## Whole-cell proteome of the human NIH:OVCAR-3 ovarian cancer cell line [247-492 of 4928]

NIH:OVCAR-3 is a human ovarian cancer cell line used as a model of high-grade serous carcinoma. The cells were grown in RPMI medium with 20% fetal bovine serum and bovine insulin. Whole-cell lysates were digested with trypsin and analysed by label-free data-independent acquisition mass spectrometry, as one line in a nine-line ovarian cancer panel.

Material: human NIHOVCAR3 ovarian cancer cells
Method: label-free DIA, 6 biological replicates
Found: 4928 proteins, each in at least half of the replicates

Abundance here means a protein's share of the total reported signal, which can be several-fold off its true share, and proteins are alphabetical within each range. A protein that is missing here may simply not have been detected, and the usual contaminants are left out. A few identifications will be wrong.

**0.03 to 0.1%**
ACP1 (Low molecular weight phosphotyrosine protein phosphatase)
ACTN1 (Alpha-actinin-1)
ADK (Adenosine kinase)
AGRN (Agrin)
AHSA1 (Activator of 90 kDa heat shock protein ATPase homolog 1)
AK2 (Adenylate kinase 2, mitochondrial)
ALDH7A1 (Alpha-aminoadipic semialdehyde dehydrogenase)
ALPP (Alkaline phosphatase, placental type)
ANP32B (Acidic leucine-rich nuclear phosphoprotein 32 family member B)
ANXA11 (Annexin A11)
ANXA3 (Annexin A3)
API5 (Apoptosis inhibitor 5)
ARHGAP1 (Rho GTPase-activating protein 1)
ARPC5L (Actin-related protein 2/3 complex subunit 5-like protein)
ASNS (Asparagine synthetase [glutamine-hydrolyzing])
ATIC (Bifunctional purine biosynthesis protein ATIC)
ATP1A1 (Sodium/potassium-transporting ATPase subunit alpha-1)
ATP2A2 (Sarcoplasmic/endoplasmic reticulum calcium ATPase 2)
ATP5MG (ATP synthase F(0) complex subunit g, mitochondrial)
ATP5PO (ATP synthase peripheral stalk subunit OSCP, mitochondrial)
BANF1 (Barrier-to-autointegration factor)
BCAM (Basal cell adhesion molecule)
BOLA2 (BolA-like protein 2)
CALD1 (Caldesmon)
CAND1 (Cullin-associated NEDD8-dissociated protein 1)
CAPN1 (Calpain-1 catalytic subunit)
CAPZB (F-actin-capping protein subunit beta)
CARS1 (Cysteine--tRNA ligase, cytoplasmic)
CAST (Calpastatin)
CAVIN1 (Caveolae-associated protein 1)
CBX3 (Chromobox protein homolog 3)
CCDC6 (Coiled-coil domain-containing protein 6)
CCT2 (T-complex protein 1 subunit beta)
CCT4 (T-complex protein 1 subunit delta)
CCT5 (T-complex protein 1 subunit epsilon)
CCT6A (T-complex protein 1 subunit zeta)
CCT7 (T-complex protein 1 subunit eta)
CDK1 (Cyclin-dependent kinase 1)
CDKN2A (Cyclin-dependent kinase inhibitor 2A)
CDV3 (Protein CDV3 homolog)
CFL2 (Cofilin-2)
CKAP5 (Cytoskeleton-associated protein 5)
CLTA (Clathrin light chain A)
CLTCL1/CLTC (Clathrin heavy chain 2)
CMPK1 (UMP-CMP kinase)
COPA (Coatomer subunit alpha)
COPB2 (Coatomer subunit beta')
COX4I1 (Cytochrome c oxidase subunit 4 isoform 1, mitochondrial)
CPNE1 (Copine-1)
CPNE3 (Copine-3)
CPT1A (Carnitine O-palmitoyltransferase 1, liver isoform)
CS (Citrate synthase, mitochondrial)
CSTB (Cystatin-B)
CTNNA1 (Catenin alpha-1)
CTNND1 (Catenin delta-1)
CTSB (Cathepsin B)
CTSD (Cathepsin D)
DAP3 (Small ribosomal subunit protein mS29)
DARS1 (Aspartate--tRNA ligase, cytoplasmic)
DBN1 (Drebrin)
DCTN2 (Dynactin subunit 2)
DCXR (L-xylulose reductase)
DDX21 (Nucleolar RNA helicase 2)
DEK (Protein DEK)
DNM1L (Dynamin-1-like protein)
DPY30 (Protein dpy-30 homolog)
DSP (Desmoplakin)
DSTN (Destrin)
DYNC1H1 (Cytoplasmic dynein 1 heavy chain 1)
ECH1 (Delta(3,5)-Delta(2,4)-dienoyl-CoA isomerase, mitochondrial)
EIF3K (Eukaryotic translation initiation factor 3 subunit K)
EIF4A3 (Eukaryotic initiation factor 4A-III)
EIF4G1 (Eukaryotic translation initiation factor 4 gamma 1)
EIF5A (Eukaryotic translation initiation factor 5A-1)
EIF6 (Eukaryotic translation initiation factor 6)
ERH (Enhancer of rudimentary homolog)
ERP29 (Endoplasmic reticulum resident protein 29)
ETF1 (Eukaryotic peptide chain release factor subunit 1)
EWSR1 (RNA-binding protein EWS)
FBXL6 (F-box/LRR-repeat protein 6)
FEN1 (Flap endonuclease 1)
FH (Fumarate hydratase, mitochondrial)
FKBP3 (Peptidyl-prolyl cis-trans isomerase FKBP3)
FKBP4 (Peptidyl-prolyl cis-trans isomerase FKBP4)
FLNB (Filamin-B)
FUBP1 (Far upstream element-binding protein 1)
G6PD (Glucose-6-phosphate 1-dehydrogenase)
GCN1 (Stalled ribosome sensor GCN1)
GLO1 (Lactoylglutathione lyase)
GLRX3 (Glutaredoxin-3)
GNPDA1 (Glucosamine-6-phosphate deaminase 1)
GOT2 (Aspartate aminotransferase, mitochondrial)
GSN (Gelsolin)
GSTO1 (Glutathione S-transferase omega-1)
GTF2I (General transcription factor II-I)
HDGF (Hepatoma-derived growth factor)
HLTF (Helicase-like transcription factor)
HMGCS1 (Hydroxymethylglutaryl-CoA synthase, cytoplasmic)
HNRNPA3 (Heterogeneous nuclear ribonucleoprotein A3)
HNRNPH1 (Heterogeneous nuclear ribonucleoprotein H)
HNRNPUL2 (Heterogeneous nuclear ribonucleoprotein U-like protein 2)
HSPA4 (Heat shock 70 kDa protein 4)
IDH1 (Isocitrate dehydrogenase [NADP] cytoplasmic)
IGF2BP3 (Insulin-like growth factor 2 mRNA-binding protein 3)
IRGQ (Immunity-related GTPase family Q protein)
KARS1 (Lysine--tRNA ligase)
KHDRBS1 (KH domain-containing, RNA-binding, signal transduction-associated protein 1)
KPNA2 (Importin subunit alpha-1)
KPNB1 (Importin subunit beta-1)
LAMP2 (Lysosome-associated membrane glycoprotein 2)
LASP1 (LIM and SH3 domain protein 1)
LGALS3BP (Galectin-3-binding protein)
LMAN2 (Vesicular integral-membrane protein VIP36)
LMCD1 (LIM and cysteine-rich domains protein 1)
LMNB1 (Lamin-B1)
LRPPRC (Leucine-rich PPR motif-containing protein, mitochondrial)
LTA4H (Leukotriene A-4 hydrolase)
LYPLA1 (Acyl-protein thioesterase 1)
MACROH2A2 (Core histone macro-H2A.2)
MARCKS (Myristoylated alanine-rich C-kinase substrate)
MBOAT7 (Membrane-bound acylglycerophosphatidylinositol O-acyltransferase MBOAT7)
MCM7 (DNA replication licensing factor MCM7)
MCTS1 (Malignant T-cell-amplified sequence 1)
MGST1 (Microsomal glutathione S-transferase 1)
MGST2 (Microsomal glutathione S-transferase 2)
MRPL12 (Large ribosomal subunit protein bL12m)
MT-CO2 (Cytochrome c oxidase subunit 2)
MTCH2 (Mitochondrial carrier homolog 2)
MTHFD1 (C-1-tetrahydrofolate synthase, cytoplasmic)
MYG1 (MYG1 exonuclease)
NACA (Nascent polypeptide-associated complex subunit alpha, muscle-specific form)
NAMPT (Nicotinamide phosphoribosyltransferase)
NAP1L1 (Nucleosome assembly protein 1-like 1)
NONO (Non-POU domain-containing octamer-binding protein)
NOP2 (28S rRNA (cytosine(4447)-C(5))-methyltransferase)
NSD2 (Histone-lysine N-methyltransferase NSD2)
OLA1 (Obg-like ATPase 1)
OTUB1 (Ubiquitin thioesterase OTUB1)
PABPC4 (Polyadenylate-binding protein 4)
PAICS (Bifunctional phosphoribosylaminoimidazole carboxylase/phosphoribosylaminoimidazole succinocarboxamide synthetase)
PAK1 (Serine/threonine-protein kinase PAK 1)
PARK7 (Parkinson disease protein 7)
PARP1 (Poly [ADP-ribose] polymerase 1)
PCBP1 (Poly(rC)-binding protein 1)
PCBP2 (Poly(rC)-binding protein 2)
PCBP3/PCBP1/PCBP2 (Poly(rC)-binding protein 3)
PCNA (Proliferating cell nuclear antigen)
PDIA4 (Protein disulfide-isomerase A4)
PDIA6 (Protein disulfide-isomerase A6)
PDLIM1 (PDZ and LIM domain protein 1)
PFDN2 (Prefoldin subunit 2)
PGAM1 (Phosphoglycerate mutase 1)
PGRMC1 (Membrane-associated progesterone receptor component 1)
PHB2 (Prohibitin-2)
PNP (Purine nucleoside phosphorylase)
PPP2CB/PPP2CA (Serine/threonine-protein phosphatase 2A catalytic subunit beta isoform)
PRDX3 (Thioredoxin-dependent peroxide reductase, mitochondrial)
PRKCSH (Glucosidase 2 subunit beta)
PRMT1 (Protein arginine N-methyltransferase 1)
PSMA1 (Proteasome subunit alpha type-1)
PSMA2 (Proteasome subunit alpha type-2)
PSMA3 (Proteasome subunit alpha type-3)
PSMA4 (Proteasome subunit alpha type-4)
PSMA6 (Proteasome subunit alpha type-6)
PSMA7 (Proteasome subunit alpha type-7)
PSMB1 (Proteasome subunit beta type-1)
PSMB6 (Proteasome subunit beta type-6)
PSMB7 (Proteasome subunit beta type-7)
PSMC6 (26S proteasome regulatory subunit 10B)
PSMD2 (26S proteasome non-ATPase regulatory subunit 2)
PSMD8 (26S proteasome non-ATPase regulatory subunit 8)
PTBP1 (Polypyrimidine tract-binding protein 1)
PTK2 (Focal adhesion kinase 1)
QARS1 (Glutamine--tRNA ligase)
RAB33B (Ras-related protein Rab-33B)
RABL3 (Rab-like protein 3)
RABL6 (Rab-like protein 6)
RAC2/RAC3/RAC1 (Ras-related C3 botulinum toxin substrate 2)
RAC3/RAC1 (Ras-related C3 botulinum toxin substrate 3)
RANBP1 (Ran-specific GTPase-activating protein)
RAP1B/RAP1A (Ras-related protein Rap-1b)
RBM12 (RNA-binding protein 12)
RBM4B/RBM4 (RNA-binding protein 4B)
RCC2 (Protein RCC2)
RHOC/RHOA (Rho-related GTP-binding protein RhoC)
RPL10A (Large ribosomal subunit protein uL1)
RPL12 (Large ribosomal subunit protein uL11)
RPL28 (Large ribosomal subunit protein eL28)
RPL32 (Large ribosomal subunit protein eL32)
RPL36 (Large ribosomal subunit protein eL36)
RPLP2 (Large ribosomal subunit protein P2)
RPN2 (Dolichyl-diphosphooligosaccharide--protein glycosyltransferase subunit 2)
RPS23 (Small ribosomal subunit protein uS12)
RPS26 (Small ribosomal subunit protein eS26)
RPS27/RPS27L (Small ribosomal subunit protein eS27)
RPS29 (Small ribosomal subunit protein uS14)
RTN4 (Reticulon-4)
RUVBL2 (RuvB-like 2)
S100A11 (Protein S100-A11)
SBF1 (Myotubularin-related protein 5)
SERBP1 (SERPINE1 mRNA-binding protein 1)
SET (Protein SET)
SF3B1 (Splicing factor 3B subunit 1)
SLC34A2 (Sodium-dependent phosphate transport protein 2B)
SLC35B2 (Adenosine 3'-phospho 5'-phosphosulfate transporter 1)
SLC3A2 (Amino acid transporter heavy chain SLC3A2)
SLIRP (SRA stem-loop-interacting RNA-binding protein, mitochondrial)
SMARCA5 (SWI/SNF-related matrix-associated actin-dependent regulator of chromatin subfamily A member 5)
SND1 (Staphylococcal nuclease domain-containing protein 1)
SNRNP70 (U1 small nuclear ribonucleoprotein 70 kDa)
SNRPD2 (Small nuclear ribonucleoprotein Sm D2)
SRSF1 (Serine/arginine-rich splicing factor 1)
SSB (Lupus La protein)
SSRP1 (FACT complex subunit SSRP1)
ST13P5 (Putative protein FAM10A5)
SUB1 (Activated RNA polymerase II transcriptional coactivator p15)
SUPT5H (Transcription elongation factor SPT5)
SYNCRIP (Heterogeneous nuclear ribonucleoprotein Q)
SYNGR2 (Synaptogyrin-2)
TALDO1 (Transaldolase)
TARS1 (Threonine--tRNA ligase 1, cytoplasmic)
TCP1 (T-complex protein 1 subunit alpha)
TFG (Protein TFG)
TFRC (Transferrin receptor protein 1)
TMEM33 (Transmembrane protein 33)
TNPO1 (Transportin-1)
TPM3 (Tropomyosin alpha-3 chain)
TPM4 (Tropomyosin alpha-4 chain)
TUBB4B (Tubulin beta-4B chain)
TUFM (Elongation factor Tu, mitochondrial)
TXNDC12 (Thioredoxin domain-containing protein 12)
TXNDC17 (Thioredoxin domain-containing protein 17)
UBA1 (Ubiquitin-like modifier-activating enzyme 1)
UCHL5 (Ubiquitin carboxyl-terminal hydrolase isozyme L5)
USP14 (Ubiquitin carboxyl-terminal hydrolase 14)
USP39 (Ubiquitin carboxyl-terminal hydrolase 39)
USP5 (Ubiquitin carboxyl-terminal hydrolase 5)
VAT1 (Synaptic vesicle membrane protein VAT-1 homolog)
VDAC1 (Non-selective voltage-gated ion channel VDAC1)
VDAC3 (Non-selective voltage-gated ion channel VDAC3)
VIM (Vimentin)
XRCC6 (X-ray repair cross-complementing protein 6)
YBX1 (Y-box-binding protein 1)
YWHAB (14-3-3 protein beta/alpha)
YWHAE (14-3-3 protein epsilon)
YWHAG (14-3-3 protein gamma)